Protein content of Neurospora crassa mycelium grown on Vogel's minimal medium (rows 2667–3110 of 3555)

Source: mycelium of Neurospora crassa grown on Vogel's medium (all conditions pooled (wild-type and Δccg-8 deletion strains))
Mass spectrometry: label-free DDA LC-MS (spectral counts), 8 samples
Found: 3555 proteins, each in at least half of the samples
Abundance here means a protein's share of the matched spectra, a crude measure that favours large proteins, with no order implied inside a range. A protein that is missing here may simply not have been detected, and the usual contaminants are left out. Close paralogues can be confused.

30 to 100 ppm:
Probable methionine--tRNA ligase, mitochondrial (93G11.130); Anchored cell wall protein 3 (acw-3); ACW-7 (acw-7); ADA-3 (ada-3); GTP:AMP phosphotransferase, mitochondrial (ADK2); Serine/threonine-protein kinase apg-1 (apg-1); Autophagy-related protein 18 (apg-10); DUF1881 domain-containing protein (app); Amino-acid transporter arg-13 (arg-13); Putative lipase atg15 (atg15); Mitochondrial inner membrane protease atp23 (atp23); ATPase synthesis protein 25, mitochondrial (atp25); Putative cytochrome b5 B11H24.095 (B11H24.095); Mitochondrial import protein 1 (B13O8.080); FAS1 domain-containing protein NCU02579 (B5K2.060).
Protein bcp-1 (bcp-1); Bem46 family protein (bem46); Cytochrome b mRNA maturase bI3 (bI3/bI1); Cytokinesis protein sepA (bni1); GTP binding protein (bud4); Chromatin assembly factor 1 protein (cac-2); Metacaspase-1B (casB); Conserved oligomeric Golgi complex subunit 6 (cog-6); Cytochrome c oxidase subunit 9, mitochondrial (cox-17); COP9 signalosome complex subunit 7a (csn-7a); CP2 transcription factor (csp-2); Peptidyl-prolyl cis-trans isomerase H (cyp-3); Tyrosine--tRNA ligase, mitochondrial (cyt-18); Holocytochrome-c synthase (cyt-2); Dim2-associated protein 1 (dap-1).
ATP-dependent RNA helicase dbp-10 (dbp-10); ATP-dependent RNA helicase dbp-8 (dbp-8); cyclin-dependent kinase (div-4); Flap endonuclease 1 (dnr-8); Diphthine methyl ester synthase (dph-5); AMI1 protein (eat-3); Iron-sulfur clusters transporter atm1, mitochondrial (fes-4); chitinase (gh18-4); beta-galactosidase (gh2-2); alpha-1,2-Mannosidase (gh47-5); mRNA export factor GLE1 (gle-1); Guanine nucleotide-binding protein alpha-2 subunit (gna-2); Guanine nucleotide-binding protein alpha-3 subunit (gna-3); 3-ketodihydrosphingosine reductase gsl-3 (gsl-3); Hyphal anastamosis protein 2 (ham-2).
Histone H3-like centromeric protein hH3v (hH3v); Heat-shock transcription factor-1 (hsf-1); Pheromone-processing carboxypeptidase kex1 (kex1); 60S ribosomal subunit assembly/export protein loc-1 (loc-1); U6 snRNA-associated Sm-like protein LSm3 (LSM3); U6 snRNA-associated Sm-like protein LSm8 (LSM8); Mediator of RNA polymerase II transcription subunit 18 (MED18); Mediator of RNA polymerase II transcription subunit 4 (MED4); Carboxyvinyl-carboxyphosphonate phosphorylmutase (mig-11); Small ribosomal subunit protein uS14m (mrp2); Large ribosomal subunit protein bL31m (mrpl36); DNA mismatch repair protein msh-2 (msh-2); ATP-dependent DNA helicase II subunit 1 (mus-51); Mitochondrial zinc maintenance protein 1, mitochondrial (mzm1); Calcium-transporting ATPase (nca-2).
Universal stress protein family domain-containing protein (NCU00004); Yippee zinc-binding protein (NCU00024); Integral membrane protein (NCU00025); Uncharacterized protein (NCU00111); Integral membrane protein (NCU00182); Mannosyltransferase (NCU00193); AMP binding domain-containing protein (NCU00239); Uncharacterized protein (NCU00278); Sas10/Utp3 family protein (NCU00301); ubiquitinyl hydrolase 1 (NCU00320); 3' exoribonuclease (NCU00334); Phospholipid-transporting ATPase (NCU00352); GTP-binding protein (NCU00376); prephenate dehydratase (NCU00409); DUF1770-domain-containing protein (NCU00411).
Enhancer of mRNA-decapping protein 3 (NCU00427); Na(+)/H(+) antiporter 2 (NCU00430); Mitochondrial genome maintenance protein Mgr2 (NCU00527); Alanyl-tRNA synthetase (NCU00535); palmitoyl-CoA hydrolase (NCU00580); ubiquitinyl hydrolase 1 (NCU00595); Lipoyltransferase (NCU00596); Deoxyribose-phosphate aldolase 2 (NCU00597); TORC1 growth control complex subunit Kog1 (NCU00621); Cell polarity protein (NCU00622); Uncharacterized protein (NCU00753); Exosome complex exonuclease RRP41 (NCU00812); Transcriptional regulator (NCU00863); Folylpolyglutamate synthase (NCU00893); isoleucine--tRNA ligase (NCU00920).
UPF0183 domain-containing protein (NCU00928); Protein phosphatase (NCU00958); U3 small nucleolar ribonucleoprotein IMP3 (NCU01008); AA1-like domain-containing protein (NCU01063); peptidyl-tRNA hydrolase (NCU01070); Lipid binding protein (NCU01112); DEAD/DEAH box helicase (NCU01143); Tyrosine decarboxylase (NCU01147); UBA domain-containing protein (NCU01189); Cholesterol oxidase (NCU01193); Protein BIG1 (NCU01202); Uncharacterized protein (NCU01212); Thioesterase (NCU01215); BAG domain-containing protein (NCU01220); Uncharacterized protein (NCU01277).
Derlin (NCU01296); Uncharacterized protein (NCU01306); RRM domain-containing protein (NCU01310); Dihydrofolate synthetase (NCU01337); Alpha/beta-hydrolase (NCU01339); GST N-terminal domain-containing protein (NCU01347); Oxidoreductase (NCU01364); Putative gamma-glutamylcyclotransferase (NCU01381); Ran-binding protein (NCU01409); Nuclear protein SNF4 (NCU01471); Nicotinamide riboside kinase 1 (NCU01500); Small nucleolar ribonucleoprotein complex subunit (NCU01502); SPX domain-containing protein (NCU01540); Carnitine acetyl transferase (NCU01611); U4/U6 small nuclear ribonucleoprotein (NCU01637).
O-acetylhomoserine (NCU01652); Pre-rRNA processing protein (NCU01668); tRNA methyltransferase (NCU01705); WW domain-containing protein (NCU01748); HIRA-interacting protein 5 (NCU01779); DNA-directed RNA polymerase III subunit RPC9 (NCU01785); Nudix/MutT family protein (NCU01804); DUF250 domain membrane protein (NCU01826); Non-classical export protein 1 (NCU01828); Phosphoglycerate mutase family domain-containing protein (NCU01845); Vacuolar protein-sorting-associated protein 46 (NCU01854); SH3 domain signaling protein (NCU01883); Xylosidase/arabinosidase (NCU01900); Elongator complex protein 6 (NCU01967); Apopolysialoglycoprotein (NCU02006).
Zn(2)-C6 fungal-type domain-containing protein (NCU02012); BolA domain-containing protein (NCU02108); Protein cms1 (NCU02169); Transcription initiation factor TFIID subunit 12 (NCU02223); Carbohydrate-binding module family 19 protein (NCU02246); Swiss Army Knife RNA repair protein HAD domain-containing protein (NCU02367); Rhomboid protein 2 (NCU02368); WD40 repeat-like protein (NCU02388); alpha-1,3-glucan synthase (NCU02478); CwfJ domain-containing protein (NCU02495); Uncharacterized protein (NCU02577); Chitin synthase activator (NCU02592); Uncharacterized protein (NCU02596); DNA-directed RNA polymerase I/II/III subunit 10 (NCU02605); Nuclear mRNA splicing factor-associated protein (NCU02633).
Cell wall synthesis protein-Penicillium chrysogenum (NCU02668); Ubiquitin-conjugating enzyme E2Z (NCU02688); Mitochondrial integral membrane protein (NCU02690); HLH transcription factor (NCU02724); PH domain-containing protein (NCU02750); FR47-like domain-containing protein (NCU02772); Velvet domain-containing protein (NCU02775); U2 small nuclear ribonucleoprotein B (NCU02780); Nascent polypeptide-associated complex subunit alpha-like UBA domain-containing protein (NCU02784); mRNA stability protein (NCU02932); Proline dehydrogenase (NCU02936); Exonuclease (NCU02961); TATA element modulatory factor 1 TATA binding domain-containing protein (NCU02968); Conserved oligomeric Golgi complex subunit 8 (NCU02974); Transcriptional activator HAP2 (NCU03033).
Transcription initiation factor IIF subunit beta (NCU03047); Ras GTPase activating protein (NCU03116); Pantothenate kinase (NCU03154); Aspartic-type endopeptidase (NCU03168); Sco1 (NCU03177); ER lumen protein retaining receptor (NCU03214); Kex2 (NCU03219); RNA binding protein Pym (NCU03232); Transcription factor Pcc1 (NCU03245); Uncharacterized protein (NCU03260); NF-X1 finger transcription factor (NCU03273); Tubulin-specific chaperone A (NCU03306); Triacylglycerol lipase (NCU03325); ER associated DnaJ chaperone (NCU03335); propanoyl-CoA C-acyltransferase (NCU03372).
Protein HRI1 (NCU03385); Stomatin family protein (NCU03388); DUF2470 domain-containing protein (NCU03410); S-adenosyl-L-methionine-dependent methyltransferase (NCU03439); Prolyl 4-hydroxylase (NCU03445); UBA domain-containing protein Ucp14 (NCU03459); Alkyl transferase (NCU03460); Peroxin 22-like protein (NCU03549); DUF1531-domain-containing protein (NCU03630); NTF2 domain-containing protein (NCU03631); Methyltransferase (NCU03692); Uncharacterized protein (NCU03733); MARVEL domain-containing protein (NCU03735); N-acetyltransferase domain-containing protein (NCU03760); DUF1754-domain-containing protein (NCU03774).
DNA-directed RNA polymerase II subunit RPB11 (NCU03782); MFS drug transporter (NCU03789); IEC3 subunit of the Ino80 complex, chromatin re-modelling-domain-containing protein (NCU03858); BSD domain-containing protein (NCU03906); 3-methyl-2-oxobutanoate dehydrogenase (2-methylpropanoyl-transferring) (NCU03913); mRNA cap guanine-N7 methyltransferase (NCU03971); C2H2 finger domain-containing protein (NCU04022); Histone H1 (NCU04036); Putative tRNA (cytidine(32)/guanosine(34)-2'-O)-methyltransferase (NCU04040); Dopa 4,5-dioxygenase (NCU04061); Isoamyl alcohol oxidase (NCU04108); Phosphoesterase (NCU04111); Transcription initiation factor TFIID subunit 5 (NCU04136); Exosome component 1 (NCU04155); Multidrug resistance-associated protein 5 (NCU04161).
Splicing factor 3b subunit 4 (NCU04182); Phosphopantothenoylcysteine decarboxylase (NCU04237); TBC1 domain family member 22A (NCU04241); Interferon-related developmental regulator N-terminal domain-containing protein (NCU04256); Dihydroorotate dehydrogenase (fumarate) (NCU04318); Ribosome biogenesis protein (NCU04348); Phosphatidylinositol 4-kinase (NCU04355); Uncharacterized protein (NCU04363); SGNH hydrolase-type esterase domain-containing protein (NCU04526); ATP-dependent Clp protease proteolytic subunit (NCU04578); RlpA-like protein double-psi beta-barrel domain-containing protein (NCU04603); HAD superfamily hydrolase (NCU04613); tRNA N(3)-methylcytidine methyltransferase (NCU04647); ER membrane protein complex subunit 2 (NCU04651); Cell surface protein (NCU04667).
Uncharacterized protein (NCU04750); DUF21 and CBS domain-containing protein (NCU04814); alpha-glucosidase (NCU04885); Metallo-beta-lactamase domain-containing protein (NCU04908); S-adenosyl-L-methionine-dependent methyltransferase (NCU04910); UDP-glucose 6-dehydrogenase (NCU04936); Reticulon-4-interacting protein 1 (NCU04940); Thiamine pyrophosphokinase Thi80 (NCU04944); Hemolysin-III channel protein Izh2 (NCU04987); Peptide hydrolase (NCU04994); N-acetyltransferase domain-containing protein (NCU04996); CENP-V/GFA domain-containing protein (NCU05040); Alpha/beta hydrolase fold-3 domain-containing protein (NCU05161); Ribosome biogenesis protein NOP53 (NCU05233); ribose-phosphate diphosphokinase (NCU05254).
Nonsense-mediated mRNA decay factor (NCU05267); ATP synthase subunit e, mitochondrial (NCU05286); GTP-binding protein Obg (NCU05302); LysM domain-containing protein (NCU05319); Mitochondrial AAA ATPase (NCU05459); Protein YIP (NCU05514); PaaI thioesterase (NCU05522); RNA polymerase II transcription factor B subunit 2 (NCU05523); Uncharacterized protein (NCU05547); N-acetyltransferase domain-containing protein (NCU05574); Uncharacterized protein (NCU05578); Ubiquitin fusion degradation protein (NCU05582); beta-aspartyl-peptidase (NCU05624); Carbonic anhydrase (NCU05653); Oxo-4-hydroxy-4-carboxy-5-ureidoimidazoline decarboxylase domain-containing protein (NCU05692).
ribonuclease H (NCU05750); ESCRT-I component (NCU05753); Uncharacterized protein (NCU05788); SOM1 protein (NCU05791); Arid/bright domain-containing protein (NCU05891); BTB domain-containing protein (NCU05921); Uncharacterized protein (NCU05948); 3-keto-steroid reductase (NCU05991); Uncharacterized protein (NCU06008); Regulatory protein ral2, variant (NCU06030); DUF1748-domain-containing protein (NCU06076); Uncharacterized protein (NCU06102); Translation initiation factor IF-2, mitochondrial (NCU06103); GTPase Ras2p (NCU06111); Vacuolar protein sorting protein DigA (NCU06183).
Proteophosphoglycan 5 (NCU06223); Kinase (NCU06315); Protein YIP (NCU06367); Synaptobrevin homolog YKT6 (NCU06370); Metallophosphoesterase domain-containing protein 2 (NCU06375); DNA polymerase epsilon subunit C (NCU06405); Pseudouridine synthase TruD/Pus7 (NCU06428); VPS9 domain-containing protein (NCU06435); DNA 3'-5' helicase (NCU06438); Protein RER1 (NCU06447); Pentatricopeptide repeat protein (NCU06461); Cell division cycle protein 123 (NCU06497); Uncharacterized protein (NCU06515); Serine-threonine rich protein (NCU06536); Uncharacterized protein (NCU06588).
S-adenosylmethionine-dependent methyltransferase (NCU06616); Hypercellular protein HypA (NCU06715); Integral membrane protein (NCU06745); MRG domain-containing protein (NCU06787); Glutamate decarboxylase (NCU06803); GYF domain-containing protein (NCU06855); DUF1774-domain-containing protein (NCU06977); WSC domain-containing protein (NCU06981); Uncharacterized protein (NCU07003); Lipase/esterase (NCU07059); Cell differentiation protein rcd1 (NCU07071); Prion-inhibition and propagation HeLo domain-containing protein (NCU07073); PLC-like phosphodiesterase (NCU07083); Peptidase M20 domain-containing protein 2 (NCU07100); Hydantoin racemase (NCU07170).
DUF7357 domain-containing protein (NCU07187); Swi4 (NCU07246); Phosphoglycerate mutase (NCU07258); Chitobiosyldiphosphodolichol beta-mannosyltransferase (NCU07261); Nuclear localization protein (NCU07290); BTB domain transcription factor (NCU07349); BZIP-type transcription factor (NCU07379); Uncharacterized protein (NCU07385); CAP-Gly domain-containing protein (NCU07400); Uncharacterized protein (NCU07423); DUF7907 domain-containing protein (NCU07569); Tafazzin family protein (NCU07576); ARM repeat-containing protein (NCU07714); SAP domain-containing protein (NCU07731); Altered inheritance of mitochondria protein 11 (NCU07806).
Pentatricopeptide repeat protein (NCU07871); Mitochondrial metal transporter 2 (NCU07879); Chromatin structure-remodeling complex subunit SFH1 (NCU07893); Methyltransferase (NCU07906); Protein HRI1 (NCU07907); CFEM domain-containing protein (NCU07962); Uncharacterized protein (NCU07967); DNA polymerase delta subunit 3 (NCU07998); NADPH:adrenodoxin oxidoreductase, mitochondrial (NCU08005); PfkB family carbohydrate kinase, variant (NCU08007); Thiamine pyrophosphokinase (NCU08029); ABC drug exporter AtrF (NCU08056); Short chain dehydrogenase/reductase (NCU08057); Uncharacterized protein (NCU08093); Holocytochrome c-type synthase (NCU08138).
Succinyl-CoA:3-ketoacid-coenzyme A transferase (NCU08145); DUF1742-domain-containing protein (NCU08163); Purine nucleoside permease (NCU08178); Beta-glucuronidase C-terminal domain-containing protein (NCU08179); Alpha-1,6-mannosyltransferase Och1 (NCU08232); TOR signaling pathway regulator (NCU08268); Lon protease homolog 2, peroxisomal (NCU08303); Monooxygenase (NCU08315); P-type Cu(+) transporter (NCU08341); Methyltransferase domain-containing protein (NCU08355); Rhodopsin family protein (NCU08369); OPT-domain-containing protein (NCU08397); Post-SET domain-containing protein (NCU08475); Autophagy-related protein 33 (NCU08676); Uncharacterized protein (NCU08677).
Armadillo-like helical domain-containing protein (NCU08708); Cyclin-dependent protein kinase complex component (NCU08772); Peptidase M20 domain-containing protein 2 (NCU08886); Conserved oligomeric Golgi complex subunit 2 (NCU08892); Sphingolipid delta(4)-desaturase (NCU08927); S-adenosyl-L-methionine-dependent methyltransferase (NCU08934); protein-serine/threonine phosphatase (NCU08948); Very-long-chain (3R)-3-hydroxyacyl-CoA dehydratase (NCU08985); ADP-ribosylation factor-like protein 1 (NCU08989); Nuclear condensin complex subunit Smc4 (NCU09063); Glycosidase (NCU09117); Condensin complex subunit 1 (NCU09297); ditrans,polycis-polyprenyl diphosphate synthase [(2E,6E)-farnesyldiphosphate specific] (NCU09312); Exocyst complex component Sec10 (NCU09313); Key lime pathogenicity protein (NCU09335).
Magnesium transporter (NCU09386); U3 small nucleolar RNA-associated protein 22 (NCU09437); 3-ketoacyl-acyl carrier protein reductase (NCU09473); Protein SDA1 (NCU09488); Bifunctional D12/D15 fatty acid desaturase (NCU09497); U4/U6.U5 tri-snRNP-associated protein 2 (NCU09547); tRNA (adenine(58)-N(1))-methyltransferase non-catalytic subunit TRM6 (NCU09571); Amidohydrolase (NCU09670); PaxU protein (NCU09695); Alpha-acetolactate decarboxylase (NCU09703); Transcriptional regulator (NCU09722); NADPH-dependent FMN/FAD containing oxidoreductase (NCU09727); CBM1 domain-containing protein (NCU09764); SET domain-containing protein (NCU09827); 2-oxoisovalerate dehydrogenase subunit alpha (NCU09864).
Small nuclear ribonucleoprotein G (NCU09880); RRM domain-containing protein (NCU09901); glycerophosphodiester phosphodiesterase (NCU10038); Mitotic spindle checkpoint component mad3, variant (NCU10043); Xylose isomerase-like TIM barrel domain-containing protein (NCU10044); E2 ubiquitin-conjugating enzyme (NCU10046); Mmf1 (NCU10226); pyridoxal kinase (NCU10351); Hpc2-related domain-containing protein (NCU11000); DUF92 domain-containing protein (NCU11040); Protein phosphatase, variant (NCU11185); Signal sequence receptor alpha subunit (NCU11187); SART-1 protein (NCU11222); Threonylcarbamoyl-AMP synthase (NCU11234); Conserved oligomeric Golgi complex subunit 4 (NCU11246).
DUF1993 domain-containing protein (NCU11291); Uncharacterized protein (NCU11292); Phosphoinositide phospholipase C (NCU11415); Uncharacterized protein (NCU12050); Sedlin (NCU12111); DDHD domain-containing protein (NCU12114); acylphosphatase (NCU16374); Glutaredoxin-like protein (NCU16385); PUM-HD domain-containing protein (NCU16560); DSBA family oxidoreductase (NCU16638); tryptophan--tRNA ligase (NCU16657); DUF6604 domain-containing protein (NCU17105); NADH-ubiquinone oxidoreductase chain 1 (ndh-1); NADH-ubiquinone oxidoreductase chain 4 (ndh-4); NADH-ubiquinone oxidoreductase chain 6 (ndh-6).
Nitrogen catabolic enzyme regulatory protein (nit-2); Protein N-terminal and lysine N-methyltransferase efm7 (nnt-1); MAPKK kinase (nrc-1); NADH:ubiquinone oxidoreductase 20.1kD subunit (nuo20.1); Polyadenylation factor subunit 2 (paa-1); Peroxisomal biogenesis factor (pex11); Peroxisome assembly protein 12 (pex12); Peroxisomal membrane protein PEX16 (pex16); Peroxisomal membrane protein (pex3); Ubiquitin conjugating enzyme (pex4); Protein phosphatase methylesterase 1 (pme-1); Peptidyl-prolyl cis-trans isomerase-like 2 (ppi-2); non-specific serine/threonine protein kinase (rbg-40); tRNA(His) guanylyltransferase (rgt-1); Dynactin, 150 kDa isoform (ro-3).
Response regulator, variant (rrg-1); ATP-dependent rRNA helicase rrp-3 (rrp-3); Rtg2-like protein (rtg2); Signal peptidase complex catalytic subunit sec11 (sec11); COPII coat assembly protein sec16 (sec16); Sensitive to high expression protein 9 homolog, mitochondrial (she-9); ATP-dependent rRNA helicase spb-4 (spb-4); AdoMet-dependent rRNA methyltransferase spb1 (spb1); non-specific serine/threonine protein kinase (stk-14); non-specific serine/threonine protein kinase (stk-16); ABC1 protein (stk-25); Protein kinase domain-containing protein ppk32 (stk-32); Syntaxin family protein, variant 3 (syn-1); General transcription and DNA repair factor IIH subunit tcf-29 (tcf-29); Mitochondrial import inner membrane translocase subunit tim13 (tim13).
Mitochondrial import inner membrane translocase subunit tim17 (tim17); Mitochondrial outer membrane protein (tob38); TRAX (trax); tRNA (guanine(37)-N(1))-methyltransferase (trm5); Poly(A) polymerase (un-17); Uracil-DNA glycosylase (UNG1); V-type proton ATPase subunit c (vma-3); White collar 1 protein (wc-1); Endoribonuclease ysh-1 (ysh-1).